## SYT3 (Synaptotagmin-3) in Homo sapiens

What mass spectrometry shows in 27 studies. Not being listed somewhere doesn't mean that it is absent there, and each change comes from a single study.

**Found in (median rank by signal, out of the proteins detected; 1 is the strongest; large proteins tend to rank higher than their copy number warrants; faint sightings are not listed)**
- CA1 region of hippocampus  rank 1900 of 5300 (1 study)
- white matter  rank 2300 of 6900 (1 study)
- prefrontal cortex  rank 2700 of 8500 (1 study)
- cerebral cortex  rank 2300 of 5600 (3 studies, 2300 to 2800)
- frontal cortex  rank 2100 of 4100 (3 studies, 2100 to 3000)
- substantia nigra  rank 2600 of 5200 (1 study)
- entorhinal cortex  rank 2500 of 4800 (1 study)
- perirhinal cortex  rank 2600 of 4900 (1 study)
- hippocampus  rank 2500 of 4200 (3 studies, 2200 to 2900)
- cerebellum  rank 2300 of 3700 (3 studies, 1900 to 2500)
- middle temporal gyrus  rank 2200 of 3200 (1 study)
- induced neurons  rank 2700 of 4600 (2 studies, 1300 to 4100)
- sensorimotor cortex  rank 2200 of 3200 (1 study)
- temporal cortex  rank 2900 of 4800 (2 studies, 2700 to 3200)
- hippocampal graft (Homo sapiens with Mus musculus)  rank 4000 of 7600 (1 study)

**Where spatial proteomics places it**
- plasma membrane  iNeurons

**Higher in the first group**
- development group (neonates and infants) vs children and adults — brain microvessels isolated from post-mortem human cortex — 3.9-fold (n=10)
- cortical organoids (IDMA medium) vs undifferentiated iPSCs — 10-week cortical organoids differentiated from human induced pluripotent stem cells vs human induced pluripotent stem cells (UCLiOO017-A-1 line) — quantified only in IDMA organoid (n=3)
- cortical organoids (BrainPhys medium) vs undifferentiated iPSCs — 10-week cortical organoids differentiated from human induced pluripotent stem cells vs human induced pluripotent stem cells (UCLiOO017-A-1 line) — quantified only in BrainPhys organoid (n=3)
- 9 days of differentiation vs undifferentiated iPSCs — human iPSC-derived NGN2-induced glial-free excitatory neurons (igNeurons) differentiated from iPSCs — quantified only in Day 9 (n=3)
- day 40 neurons vs undifferentiated iPSCs — human iPSC-derived NGN2-induced glial-free excitatory neurons (igNeurons) differentiated from iPSCs — quantified only in Day 40 (n=3)
- day 14 of neuronal induction vs undifferentiated iPSCs — human iPSC-derived cells carrying doxycycline-inducible NGN2, cultured feeder-free — 1.6-fold (n=3)
- day 10 of neuronal differentiation vs undifferentiated iPSCs — human KOLF2.1J iPSCs differentiated into neurons in culture — 4.1-fold (n=5)
- day 14 of neuronal differentiation vs undifferentiated iPSCs — human KOLF2.1J iPSCs differentiated into neurons in culture — 6.9-fold (n=5)
- day 21 of neuronal differentiation vs undifferentiated iPSCs — human KOLF2.1J iPSCs differentiated into neurons in culture — 13-fold (n=5)
- day 28 of neuronal differentiation vs undifferentiated iPSCs — human KOLF2.1J iPSCs differentiated into neurons in culture — 16-fold (n=5)
- day 21 of differentiation vs day 0 iPSCs — human Ff-I01 iPSCs differentiated into hepatocyte-like cells in 2D culture — 2.6-fold (n=3)

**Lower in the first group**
- day 7 of neuronal induction vs undifferentiated iPSCs — human iPSC-derived cells carrying doxycycline-inducible NGN2, cultured feeder-free — 2.4-fold (n=3)
- day 3 of neuronal differentiation vs undifferentiated iPSCs — human KOLF2.1J iPSCs differentiated into neurons in culture — quantified only in day 0 (n=5)

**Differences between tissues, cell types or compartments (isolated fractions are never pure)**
- density fraction 4 (endo-lysosomal-enriched EVs) vs fraction 1 (plasma membrane-enriched EVs) — extracellular vesicles isolated by density gradient from postmortem brain tissue of individuals with Alzheimer's disease — 1.8-fold lower (n=8)
- density fraction 8 vs fraction 1 — extracellular vesicles isolated by density gradient from postmortem brain tissue of individuals with Alzheimer's disease — 2.6-fold lower (n=5)